Neurospora crassa NCU08518 – RRM domain-containing protein

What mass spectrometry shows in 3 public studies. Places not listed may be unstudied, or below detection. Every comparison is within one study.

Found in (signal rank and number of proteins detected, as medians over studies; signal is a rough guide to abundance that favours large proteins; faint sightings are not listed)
cultured cells [no. 840 of 3200 (2 studies, 610 to 1100)]
mycelium [no. 1100 of 3600 (1 study)]
conidia [no. 1500 of 3600 (1 study)]